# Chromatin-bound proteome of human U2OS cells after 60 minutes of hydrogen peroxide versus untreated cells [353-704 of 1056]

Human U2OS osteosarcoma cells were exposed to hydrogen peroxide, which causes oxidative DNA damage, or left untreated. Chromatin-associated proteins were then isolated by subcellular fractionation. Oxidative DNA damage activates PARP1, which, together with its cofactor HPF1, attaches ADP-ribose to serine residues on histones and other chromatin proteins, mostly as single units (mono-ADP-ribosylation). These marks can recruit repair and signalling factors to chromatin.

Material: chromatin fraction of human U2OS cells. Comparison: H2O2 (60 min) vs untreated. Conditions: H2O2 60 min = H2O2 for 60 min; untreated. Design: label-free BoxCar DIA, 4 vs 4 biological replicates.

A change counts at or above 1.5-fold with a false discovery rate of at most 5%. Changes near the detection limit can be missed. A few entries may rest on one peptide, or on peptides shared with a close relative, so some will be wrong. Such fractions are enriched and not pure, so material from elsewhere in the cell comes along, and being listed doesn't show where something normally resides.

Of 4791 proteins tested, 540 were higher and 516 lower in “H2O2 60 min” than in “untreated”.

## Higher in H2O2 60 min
• MYL1/MYL3	2.3×, q=0.006
• CENPL	2.3×, q=0.002
• DDX18	2.3×, q=9e-05
• KCTD1	2.3×, q=0.0006
• TSFM	2.3×, q=0.0006
• NOL11	2.3×, q=0.0002
• H1-4/H1-2	2.3×, q=0.001
• NDUFAF7	2.3×, q=9e-05
• SCO1	2.3×, q=0.002
• FAM111A	2.3×, q=6e-05
• API5	2.2×, q=0.0002
• FTSJ1	2.2×, q=0.03
• PSMB3	2.2×, q=0.02
• RSL1D1	2.2×, q=0.0007
• ENY2	2.2×, q=0.006
• TYK2	2.2×, q=0.03
• FEN1	2.2×, q=3e-05
• ERI3	2.2×, q=0.01
• DENR	2.2×, q=0.0001
• PRKAB2	2.2×, q=0.02
• GPC4	2.2×, q=0.008
• DCUN1D3	2.2×, q=0.0002
• HDGFL2	2.2×, q=0.002
• GPHN	2.2×, q=0.003
• H1-10	2.2×, q=0.002
• SFN	2.2×, q=0.0008
• MITF	2.2×, q=0.002
• ASPM	2.2×, q=0.004
• CTDSPL2	2.2×, q=0.002
• EMG1	2.2×, q=0.0004
• C8orf33	2.1×, q=0.0004
• ECHS1	2.1×, q=0.005
• RTRAF	2.1×, q=8e-05
• CLIC4	2.1×, q=0.002
• SNRPA	2.1×, q=0.001
• PLEC	2.1×, q=0.0006
• RB1	2.1×, q=0.0002
• MYL12B/MYL12A	2.1×, q=0.001
• GLYR1	2.1×, q=0.0001
• CBX5	2.1×, q=0.0009
• TWF1	2.1×, q=0.0004
• RPF2	2.1×, q=0.003
• PTBP2	2.1×, q=0.0008
• DDX56	2.1×, q=0.0006
• MMTAG2	2.1×, q=0.0003
• LIPT1	2.1×, q=0.02
• HMGN2	2.1×, q=0.01
• PAFAH1B2	2.1×, q=0.02
• NOL7	2.1×, q=0.004
• INPP5F	2.1×, q=0.01
• HIBCH	2.1×, q=0.0005
• STRBP	2.1×, q=0.0002
• RRP12	2.1×, q=0.0007
• KPNB1	2.1×, q=0.0005
• DLD	2.1×, q=0.0006
• STK26/STK24	2.1×, q=0.02
• CENPU	2.1×, q=0.002
• TPX2	2.1×, q=0.0006
• PPP2R1A	2.1×, q=0.0003
• BCL2L1	2×, q=0.02
• KANSL3	2×, q=0.003
• ZFYVE26	2×, q=0.001
• GMPS	2×, q=0.005
• ACD	2×, q=0.02
• TFAM	2×, q=0.0002
• H2AC21	2×, q=0.0008
• CAP2/CAP1	2×, q=0.01
• TULP3	2×, q=0.03
• GTF2H1	2×, q=0.002
• GIPC1	2×, q=0.0003
• RFX1	2×, q=0.002
• CENPH	2×, q=0.002
• CAPZB	2×, q=4e-05
• DCBLD2	2×, q=0.01
• APEX1	2×, q=0.0005
• HSPB1	2×, q=0.0006
• TMX3	2×, q=0.04
• PPAN	2×, q=0.001
• PCBP4/PCBP1/PCBP2	2×, q=0.0001
• SACM1L	2×, q=0.0009
• STK35	2×, q=0.0008
• CLK2	2×, q=0.002
• RAB21	2×, q=0.01
• CDH13	2×, q=0.001
• BAG6	2×, q=0.0004
• RNH1	2×, q=0.008
• SPIN1	2×, q=0.002
• SAC3D1	2×, q=0.0003
• BRIX1	2×, q=0.0001
• APLF	2×, q=0.002
• CCT2	2×, q=0.0003
• ZNF800	2×, q=0.0004
• TOM1	2×, q=0.003
• MIS12	2×, q=0.02
• CKAP2L	2×, q=0.02
• PSMA4	2×, q=0.003
• CENPT	1.9×, q=0.002
• TRIR	1.9×, q=0.04
• PSMA5	1.9×, q=0.01
• RNASE4	1.9×, q=0.02
• ACAA2	1.9×, q=0.006
• NPM3	1.9×, q=0.02
• PLIN3	1.9×, q=0.04
• WDR43	1.9×, q=0.0002
• SMAD1/SMAD5	1.9×, q=0.03
• EDC4	1.9×, q=4e-05
• CENPK	1.9×, q=0.002
• MRPS16	1.9×, q=0.01
• PNKP	1.9×, q=6e-05
• CD163	1.9×, q=0.01
• CDCA8	1.9×, q=8e-05
• GGH	1.9×, q=0.0005
• SRSF10	1.9×, q=0.0006
• PUM3	1.9×, q=0.0007
• TNFAIP1	1.9×, q=0.01
• ATP6V1A	1.9×, q=0.002
• C1D	1.9×, q=0.0007
• ATP5F1B	1.9×, q=5e-05
• ECI2	1.9×, q=0.04
• TRA2A	1.9×, q=8e-06
• SPIN2B	1.9×, q=0.006
• MED25	1.9×, q=0.04
• HSPA1A/HSPA1B	1.9×, q=3e-05
• EXOSC3	1.9×, q=0.0002
• PIN1	1.9×, q=0.007
• ACO1	1.9×, q=0.008
• PPP2R5D	1.9×, q=0.008
• TMEM214	1.9×, q=0.0007
• FLOT2	1.9×, q=0.002
• HADHA	1.9×, q=0.0002
• SRFBP1	1.9×, q=0.007
• ADPRS	1.9×, q=0.003
• INTS9	1.9×, q=0.0006
• NASP	1.9×, q=0.01
• YWHAZ	1.9×, q=0.0001
• POGLUT3	1.9×, q=0.02
• ICE2	1.9×, q=0.03
• MOB1B/MOB1A	1.9×, q=0.005
• WDR89	1.8×, q=0.0008
• CDKN2AIPNL	1.8×, q=0.02
• IVD	1.8×, q=0.0007
• KPNA2	1.8×, q=0.0001
• RAD18	1.8×, q=4e-05
• DNAJB4	1.8×, q=0.005
• MYL9	1.8×, q=0.0006
• YWHAQ/YWHAB/SFN/…	1.8×, q=0.0001
• UTP14A	1.8×, q=5e-05
• IWS1	1.8×, q=0.0006
• CENPI	1.8×, q=0.004
• HSPA6	1.8×, q=6e-05
• VRK3	1.8×, q=0.0003
• TRUB2	1.8×, q=0.02
• SRSF9	1.8×, q=0.0003
• PATL1	1.8×, q=0.006
• MYL6	1.8×, q=0.0005
• SCAF1	1.8×, q=0.0003
• RSL24D1	1.8×, q=0.001
• SURF6	1.8×, q=0.009
• MEAK7	1.8×, q=0.007
• CKAP5	1.8×, q=0.0001
• WDR55	1.8×, q=0.006
• MCCC1	1.8×, q=0.007
• RPLP1	1.8×, q=0.01
• PBDC1	1.8×, q=0.04
• HPSE	1.8×, q=0.03
• MDC1	1.8×, q=2e-05
• AURKA/AURKB/AURKC	1.8×, q=0.0006
• RBM28	1.8×, q=0.0008
• ILKAP	1.8×, q=0.02
• HYCC1	1.8×, q=0.05
• RNF168	1.8×, q=0.01
• RPS27A	1.8×, q=0.05
• HSPA14	1.8×, q=0.02
• PLCL2	1.8×, q=0.008
• CD40	1.8×, q=0.02
• BZW2	1.8×, q=0.04

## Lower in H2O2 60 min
• NDUFB1	2×, q=0.003
• NCOR1	2×, q=0.0007
• ZBED4	2×, q=0.01
• SNX18	2×, q=0.01
• CXXC1	2×, q=0.0009
• MFN2	2×, q=0.05
• BUB1B	2×, q=0.004
• ABL2	2×, q=0.005
• ROCK1	2×, q=0.0005
• CYLD	2×, q=0.02
• ZNF618	2×, q=0.009
• AIMP1	2×, q=0.0001
• CENPF	2×, q=8e-05
• INO80D	2×, q=0.04
• CNNM3	2×, q=0.001
• SPTLC2	2×, q=0.03
• TLK1	2×, q=0.003
• EIF3F	2×, q=2e-05
• PRPF40B	1.9×, q=0.001
• NDUFS7	1.9×, q=0.002
• MAP1B	1.9×, q=0.0006
• TRAIP	1.9×, q=0.02
• EIF3L	1.9×, q=3e-05
• SINHCAF	1.9×, q=0.002
• SIX4	1.9×, q=0.02
• CAD	1.9×, q=0.001
• BLTP3B	1.9×, q=0.05
• KEAP1	1.9×, q=0.0002
• PTPRG	1.9×, q=0.01
• APOOL	1.9×, q=0.005
• NSDHL	1.9×, q=0.01
• MAD1L1	1.9×, q=0.0005
• NUMBL	1.9×, q=0.005
• ALG1	1.9×, q=0.03
• WDR59	1.9×, q=0.03
• ATR	1.9×, q=0.02
• INO80E	1.9×, q=0.003
• EIF3A	1.9×, q=3e-05
• RNF113A	1.9×, q=0.01
• ELP1	1.9×, q=0.0007
• KTN1	1.9×, q=5e-05
• NECTIN1	1.9×, q=0.007
• EIF3B	1.9×, q=3e-05
• MAOA	1.9×, q=0.002
• IDH1	1.9×, q=0.03
• SBF1	1.9×, q=0.009
• EIF3G	1.9×, q=0.0005
• GOSR1	1.9×, q=0.04
• RALGAPB	1.9×, q=0.001
• MED13L	1.9×, q=0.004
• FZD6	1.9×, q=0.02
• UBN2	1.8×, q=0.04
• SS18	1.8×, q=0.002
• EBP	1.8×, q=0.01
• RBM26	1.8×, q=8e-05
• FKBP15	1.8×, q=0.005
• FNDC3B	1.8×, q=0.002
• BCORL1	1.8×, q=0.0007
• EIF3D	1.8×, q=0.0005
• HDLBP	1.8×, q=8e-05
• COL12A1	1.8×, q=0.0002
• EIF4E	1.8×, q=0.0001
• SEC24A/SEC24B	1.8×, q=0.0005
• RPS15	1.8×, q=0.0007
• IARS1	1.8×, q=6e-05
• EIF3E	1.8×, q=2e-05
• RPS10	1.8×, q=0.001
• SMG6	1.8×, q=0.03
• TADA2B	1.8×, q=0.0008
• CNIH4	1.8×, q=0.01
• DYNLRB2/DYNLRB1	1.8×, q=0.007
• MAN2A1	1.8×, q=0.001
• PRIM2	1.8×, q=0.001
• CNTNAP1	1.8×, q=0.01
• CDK8/CDK19	1.8×, q=0.0004
• BCS1L	1.8×, q=0.02
• MAF	1.8×, q=0.004
• AP1S1	1.8×, q=0.006
• ERLIN1/ERLIN2	1.8×, q=0.003
• C8orf82	1.8×, q=0.0005
• MCM7	1.8×, q=5e-05
• CWC22	1.8×, q=3e-05
• ZW10	1.8×, q=0.01
• UGGT2/UGGT1	1.8×, q=0.003
• LAMB2	1.8×, q=0.001
• DNAJC13	1.8×, q=0.0005
• RPL37A	1.8×, q=0.02
• SQSTM1	1.8×, q=0.0006
• RAD50	1.8×, q=8e-05
• BEND3	1.8×, q=0.002
• EPRS1	1.8×, q=0.0002
• COL16A1	1.8×, q=0.003
• DHX34	1.8×, q=0.007
• DAAM1	1.8×, q=0.003
• MT-CO2	1.8×, q=0.03
• EML3	1.7×, q=0.05
• EMC8	1.7×, q=0.03
• TANC2	1.7×, q=0.009
• LUC7L2	1.7×, q=0.0005
• RBSN	1.7×, q=0.01
• VPS26B	1.7×, q=0.03
• MCM6	1.7×, q=4e-05
• VPS18	1.7×, q=0.03
• PLGRKT	1.7×, q=0.02
• KAT5	1.7×, q=0.0004
• PRDX4	1.7×, q=0.01
• STX5	1.7×, q=0.0007
• LIMCH1	1.7×, q=0.002
• TRIP4	1.7×, q=0.005
• GFOD2	1.7×, q=0.03
• LDB1	1.7×, q=0.002
• KDM6A	1.7×, q=0.0008
• FKBP8	1.7×, q=0.03
• MRPL20	1.7×, q=0.004
• DYNC1H1	1.7×, q=0.001
• RASAL2	1.7×, q=0.004
• PKN2	1.7×, q=0.002
• POLE	1.7×, q=0.003
• AP1G1	1.7×, q=0.0009
• ARAP1	1.7×, q=0.02
• ATP2A2	1.7×, q=0.05
• TMCO1	1.7×, q=0.004
• AP1M1	1.7×, q=3e-05
• GALNT2	1.7×, q=0.001
• SLU7	1.7×, q=0.0002
• RNF40	1.7×, q=0.0002
• NCOR2	1.7×, q=0.003
• LIN37	1.7×, q=0.01
• UGGT1	1.7×, q=0.0005
• SBF2	1.7×, q=0.05
• TRIO	1.7×, q=0.0008
• TECR	1.7×, q=0.005
• TAF7	1.7×, q=0.04
• YAP1	1.7×, q=0.005
• MCM2	1.7×, q=4e-05
• RDH11	1.7×, q=0.01
• TRAPPC1	1.7×, q=0.01
• P4HA2	1.7×, q=0.0001
• RARS1	1.7×, q=0.0006
• FAM91A1	1.7×, q=0.02
• VARS1	1.7×, q=0.002
• TRIOBP	1.7×, q=0.001
• MGAT1	1.7×, q=0.007
• ANKRD11	1.7×, q=0.007
• IQGAP3	1.7×, q=0.005
• MAN1A2	1.7×, q=0.01
• MCM5	1.7×, q=0.0001
• YME1L1	1.7×, q=0.01
• MRE11	1.7×, q=0.0001
• MRC2	1.7×, q=0.002
• LCLAT1	1.7×, q=0.03
• ITSN1	1.7×, q=0.001
• ABCD3	1.7×, q=0.001
• CHD8/CHD7	1.7×, q=0.0003
• SAMD1	1.7×, q=0.006
• YEATS2	1.7×, q=0.0005
• KDM4A	1.7×, q=0.002
• ABCF2	1.6×, q=0.003
• LEO1	1.6×, q=0.0006
• JADE3	1.6×, q=0.0007
• ZMYM2	1.6×, q=0.0003
• STX16	1.6×, q=0.02
• CDK12	1.6×, q=7e-05
• GFPT1	1.6×, q=0.05
• CCDC102A	1.6×, q=0.003
• ASCC3	1.6×, q=0.001
• ACLY	1.6×, q=0.002
• KIF5B	1.6×, q=0.0004
• EIF4A1/EIF4A2	1.6×, q=0.0004
• EPC1	1.6×, q=0.003
• SHCBP1	1.6×, q=0.03
• KMT2B	1.6×, q=0.002
• MAP2K3	1.6×, q=0.03
• NAA30	1.6×, q=0.02
• MIB1	1.6×, q=0.002
• CHD6	1.6×, q=0.03